# CS (Citrate synthase), Cavia porcellus [H0VS46]

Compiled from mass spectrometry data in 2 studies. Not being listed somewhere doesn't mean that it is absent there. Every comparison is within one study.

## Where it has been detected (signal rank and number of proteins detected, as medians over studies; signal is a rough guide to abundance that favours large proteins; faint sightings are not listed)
  retina | rank 210 of 6600 (1 study)
  choroid | rank 530 of 6700 (1 study)
  cochlea | rank 250 of 1300 (1 study)
  sclera | rank 690 of 6100 (1 study)